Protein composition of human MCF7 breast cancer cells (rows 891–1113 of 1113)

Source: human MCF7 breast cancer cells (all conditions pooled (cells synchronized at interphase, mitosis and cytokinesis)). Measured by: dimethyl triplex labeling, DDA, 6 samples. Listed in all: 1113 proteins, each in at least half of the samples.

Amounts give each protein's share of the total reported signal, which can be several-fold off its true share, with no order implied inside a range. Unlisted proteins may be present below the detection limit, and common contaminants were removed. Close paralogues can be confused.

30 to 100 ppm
  4-aminobutyrate aminotransferase, mitochondrial (ABAT)
  ATP-binding cassette sub-family E member 1 (ABCE1)
  Acireductone dioxygenase (ADI1)
  ADP-ribosylation factor 4 (ARF4)
  Copper transport protein ATOX1 (ATOX1)
  Sodium/potassium-transporting ATPase subunit beta-3 (ATP1B3)
  MICOS complex subunit MIC19 (CHCHD3)
  Creatine kinase B-type (CKB)
  Clathrin interactor 1 (CLINT1)
  COP9 signalosome complex subunit 3 (COPS3)
  COP9 signalosome complex subunit 4 (COPS4)
  Cytochrome c oxidase subunit 6B1 (COX6B1)
  Cleavage and polyadenylation specificity factor subunit 7 (CPSF7)
  DDB1- and CUL4-associated factor 7 (DCAF7)
  N(G),N(G)-dimethylarginine dimethylaminohydrolase 1 (DDAH1)
  2,4-dienoyl-CoA reductase [(3E)-enoyl-CoA-producing], mitochondrial (DECR1)
  Eukaryotic translation initiation factor 3 subunit L (EIF3L)
  Constitutive coactivator of PPAR-gamma-like protein 1 (FAM120A)
  GTPase-activating protein and VPS9 domain-containing protein 1 (GAPVD1)
  GMP reductase 2 (GMPR2)
  Guanine nucleotide-binding protein G(i) subunit alpha-2 (GNAI2/GNAI3/GNAI1)
  GTP-binding protein 4 (GTPBP4)
  Inosine triphosphate pyrophosphatase (ITPA)
  Kinesin-like protein KIF11 (KIF11)
  Cytosol aminopeptidase (LAP3)
  Methionine adenosyltransferase 2 subunit beta (MAT2B)
  Nucleolar protein 56 (NOP56)
  Nuclear receptor-binding protein (NRBP1)
  NSFL1 cofactor p47 (NSFL1C)
  Nucleobindin-2 (NUCB2)
  Polyadenylate-binding protein 2 (PABPN1)
  26S proteasome non-ATPase regulatory subunit 3 (PSMD3)
  RNA-binding protein 8A (RBM8A)
  Septin-8 (SEPTIN8)
  Splicing factor 3B subunit 1 (SF3B1)
  Small glutamine-rich tetratricopeptide repeat-containing protein alpha (SGTA)
  SWI/SNF complex subunit SMARCC2 (SMARCC2)
  Serine/arginine repetitive matrix protein 2 (SRRM2)
  Translational activator of cytochrome c oxidase 1 (TACO1)
  Triokinase/FMN cyclase (TKFC)
  DNA topoisomerase 1 (TOP1)
  Thiosulfate sulfurtransferase (TST)
  Ubiquitin-conjugating enzyme E2 T (UBE2T)

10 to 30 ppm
  3-ketoacyl-CoA thiolase, mitochondrial (ACAA2)
  Cytosolic acyl coenzyme A thioester hydrolase (ACOT7)
  Actin-like protein 6A (ACTL6A)
  Proteasomal ubiquitin receptor ADRM1 (ADRM1)
  Aldo-keto reductase family 1 member A1 (AKR1A1)
  Annexin A11 (ANXA11)
  AP-1 complex subunit mu-1 (AP1M1)
  AP-1 complex subunit mu-2 (AP1M2)
  Adipocyte plasma membrane-associated protein (APMAP)
  ADP-ribosylation factor 6 (ARF6)
  Arfaptin-1 (ARFIP1)
  Sarcoplasmic/endoplasmic reticulum calcium ATPase 2 (ATP2A2)
  V-type proton ATPase 116 kDa subunit a 1 (ATP6V0A1)
  V-type proton ATPase subunit C 1 (ATP6V1C1)
  D-beta-hydroxybutyrate dehydrogenase, mitochondrial (BDH1)
  BH3-interacting domain death agonist (BID)
  Basigin (BSG)
  Complement component 1 Q subcomponent-binding protein, mitochondrial (C1QBP)
  Multifunctional protein CAD (CAD)
  Calcium-regulated heat-stable protein 1 (CARHSP1)
  CUGBP Elav-like family member 1 (CELF1/CELF2)
  COP9 signalosome complex subunit 2 (COPS2)
  COP9 signalosome complex subunit 6 (COPS6)
  Coronin-1C (CORO1C)
  Casein kinase I isoform alpha (CSNK1A1)
  Catenin delta-1 (CTNND1)
  Protein CutA (CUTA)
  Cytochrome b5 (CYB5A)
  Cytoplasmic FMR1-interacting protein 1 (CYFIP1/CYFIP2)
  Aspartate--tRNA ligase, mitochondrial (DARS2)
  DAZ-associated protein 1 (DAZAP1)
  Nucleolar RNA helicase 2 (DDX21)
  7-dehydrocholesterol reductase (DHCR7)
  Deoxyhypusine synthase (DHPS)
  Dolichol-phosphate mannosyltransferase subunit 1 (DPM1)
  Protein dpy-30 homolog (DPY30)
  Dihydropyrimidinase-related protein 2 (DPYSL2)
  Cytoplasmic dynein 1 intermediate chain 2 (DYNC1I2)
  EF-hand domain-containing protein D2 (EFHD2)
  Eukaryotic translation initiation factor 1 (EIF1/EIF1B)
  Eukaryotic translation initiation factor 1A, X-chromosomal (EIF1AX/EIF1AY)
  Eukaryotic translation initiation factor 3 subunit E (EIF3E)
  Eukaryotic translation initiation factor 3 subunit F (EIF3F)
  Eukaryotic translation initiation factor 3 subunit M (EIF3M)
  Elongin-B (ELOB)
  Elongator complex protein 2 (ELP2)
  ERO1-like protein alpha (ERO1A)
  Phenylalanine--tRNA ligase alpha subunit (FARSA)
  Fumarate hydratase, mitochondrial (FH)
  FLYWCH family member 2 (FLYWCH2)
  pre-rRNA 2'-O-ribose RNA methyltransferase FTSJ3 (FTSJ3)
  UDP-glucose 4-epimerase (GALE)
  Glutamine amidotransferase-like class 1 domain-containing protein 3, mitochondrial (GATD3)
  1,4-alpha-glucan-branching enzyme (GBE1)
  Glutamate--cysteine ligase catalytic subunit (GCLC)
  Glutamine--fructose-6-phosphate aminotransferase [isomerizing] 1 (GFPT1)
  Glycerol-3-phosphate dehydrogenase, mitochondrial (GPD2)
  HEAT repeat-containing protein 6 (HEATR6)
  Beta-hexosaminidase subunit alpha (HEXA)
  Adenosine 5'-monophosphoramidase HINT2 (HINT2)
  Heterogeneous nuclear ribonucleoprotein D-like (HNRNPDL)
  Heterogeneous nuclear ribonucleoprotein H2 (HNRNPH2)
  Pro-interleukin-16 (IL16)
  MICOS complex subunit MIC60 (IMMT)
  Probable E3 ubiquitin-protein ligase IRF2BPL (IRF2BPL)
  Lysine-specific histone demethylase 1A (KDM1A)
  Plastin-2 (LCP1)
  DNA ligase 1 (LIG1)
  LLGL scribble cell polarity complex component 2 (LLGL2)
  LIM and cysteine-rich domains protein 1 (LMCD1)
  Alpha-2-macroglobulin receptor-associated protein (LRPAP1)
  Leucine-rich repeat-containing protein 47 (LRRC47)
  U6 snRNA-associated Sm-like protein LSm2 (LSM2)
  Luc7-like protein 3 (LUC7L3)
  Acyl-protein thioesterase 1 (LYPLA1)
  Protein mago nashi homolog 2 (MAGOHB)
  LRP chaperone MESD (MESD)
  MYG1 exonuclease (MYG1)
  N-alpha-acetyltransferase 50 (NAA50)
  Nucleolar protein 3 (NOL3)
  28S rRNA (cytosine(4447)-C(5))-methyltransferase (NOP2)
  Nuclear protein localization protein 4 homolog (NPLOC4)
  Nardilysin (NRDC)
  Nucleoporin Nup37 (NUP37)
  Nuclear pore complex protein Nup93 (NUP93)
  Ornithine aminotransferase, mitochondrial (OAT)
  Osteoclast-stimulating factor 1 (OSTF1)
  Esterase OVCA2 (OVCA2)
  Polyadenylate-binding protein 4 (PABPC4)
  Platelet-activating factor acetylhydrolase IB subunit beta (PAFAH1B1)
  Polyadenylate-binding protein-interacting protein 1 (PAIP1)
  Prenylcysteine oxidase 1 (PCYOX1)
  Choline-phosphate cytidylyltransferase A (PCYT1A/PCYT1B)
  Pyridoxal-dependent decarboxylase domain-containing protein 1 (PDXDC1)
  Prefoldin subunit 2 (PFDN2)
  Prefoldin subunit 4 (PFDN4)
  ATP-dependent 6-phosphofructokinase, liver type (PFKL)
  Phosphopentomutase (PGM2)
  Glycerol-3-phosphate phosphatase (PGP)
  Membrane-associated progesterone receptor component 1 (PGRMC1)
  Multifunctional procollagen lysine hydroxylase and glycosyltransferase LH3 (PLOD3)
  Protein phosphatase methylesterase 1 (PPME1)
  Protein phosphatase 1 regulatory subunit 12A (PPP1R12A)
  Protein phosphatase 1 regulatory subunit 14B (PPP1R14B)
  Protein phosphatase inhibitor 2 (PPP1R2/PPP1R2B)
  cAMP-dependent protein kinase catalytic subunit beta (PRKACB/PRKACA)
  cAMP-dependent protein kinase type II-alpha regulatory subunit (PRKAR2A)
  DNA-dependent protein kinase catalytic subunit (PRKDC)
  Pre-mRNA-processing factor 6 (PRPF6)
  26S proteasome non-ATPase regulatory subunit 12 (PSMD12)
  Proteasome inhibitor PI31 subunit (PSMF1)
  Rab-like protein 3 (RABL3)
  RNA-binding protein Raly (RALY)
  Ras-related protein Rap-1b (RAP1B/RAP1A/RAP1BL)
  E3 ubiquitin-protein ligase RNF114 (RNF114)
  RNA-binding protein RO60 (RO60)
  Dolichyl-diphosphooligosaccharide--protein glycosyltransferase subunit 2 (RPN2)
  Stromal cell-derived factor 2-like protein 1 (SDF2L1)
  Selenide, water dikinase 1 (SEPHS1)
  Septin-11 (SEPTIN11)
  Endophilin-B2 (SH3GLB2/SH3GLB1)
  Sorting nexin-27 (SNX27)
  Sorting nexin-6 (SNX6)
  Double-stranded RNA-binding protein Staufen homolog 1 (STAU1)
  Stomatin-like protein 2, mitochondrial (STOML2)
  Synapse-associated protein 1 (SYAP1)
  Fructose-2,6-bisphosphatase TIGAR (TIGAR)
  Transmembrane emp24 domain-containing protein 10 (TMED10)
  Thymosin beta-10 (TMSB10)
  E3 ubiquitin-protein ligase TRIM33 (TRIM33)
  Tubulin gamma-1 chain (TUBG1/TUBG2)
  Twinfilin-1 (TWF1)
  Ubiquitin-like modifier-activating enzyme 6 (UBA6)
  Ubiquitin-conjugating enzyme E2 K (UBE2K)
  Ubiquitin-conjugating enzyme E2 S (UBE2S)
  UDP-glucose:glycoprotein glucosyltransferase 1 (UGGT1)
  Ubiquitin carboxyl-terminal hydrolase 7 (USP7)
  Vacuolar protein sorting-associated protein 4A (VPS4A/FIGNL1)
  Vacuolar protein sorting-associated protein VTA1 homolog (VTA1)
  WW domain-binding protein 11 (WBP11)
  Exportin-T (XPOT)

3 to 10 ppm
  AP-3 complex subunit mu-1 (AP3M1)
  Beta-2-microglobulin (B2M)
  Deoxyribonuclease-2-alpha (DNASE2)
  Enhancer of mRNA-decapping protein 3 (EDC3)
  Eukaryotic translation elongation factor 1 epsilon-1 (EEF1E1)
  Translation initiation factor eIF2B subunit beta (EIF2B2)
  Far upstream element-binding protein 3 (FUBP3)
  RNA-binding protein FXR1 (FXR1)
  Glutaredoxin-3 (GLRX3)
  Trifunctional enzyme subunit beta, mitochondrial (HADHB)
  Hippocalcin-like protein 1 (HPCAL1/HPCA)
  Importin subunit alpha-7 (KPNA6/KPNA1/KPNA5)
  Laminin subunit beta-1 (LAMB1)
  Lysosome-associated membrane glycoprotein 1 (LAMP1)
  Microtubule-actin cross-linking factor 1, isoforms 1/2/3/4/5 (MACF1)
  Programmed cell death protein 5 (PDCD5)
  Plastin-1 (PLS1)
  Serine/threonine-protein phosphatase 2A 55 kDa regulatory subunit B alpha isoform (PPP2R2A/PPP2R2D/PPP2R2B/…)
  Proteasome assembly chaperone 1 (PSMG1)
  Transcriptional activator protein Pur-alpha (PURA)
  Large ribosomal subunit protein eL38 (RPL38)
  Ribonuclease P protein subunit p30 (RPP30)
  Protein transport protein Sec23B (SEC23B/SEC23A)
  Sedoheptulokinase (SHPK)
  Structural maintenance of chromosomes protein 3 (SMC3)
  Signal recognition particle subunit SRP68 (SRP68)
  Stomatin (STOM)
  Protein SGT1 homolog (SUGT1)
  Transmembrane emp24 domain-containing protein 9 (TMED9)
  DNA topoisomerase 2-alpha (TOP2A)
  Targeting protein for Xklp2 (TPX2)
  SUMO-conjugating enzyme UBC9 (UBE2I)
  Exportin-5 (XPO5)

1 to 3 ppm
  CD9 antigen (CD9)
  Eukaryotic translation initiation factor 3 subunit H (EIF3H)
  Eukaryotic translation initiation factor 3 subunit K (EIF3K)
  Galactokinase (GALK1)
  N-acetylneuraminate-9-phosphate synthase (NANS)
  ADP/ATP translocase 3 (SLC25A6)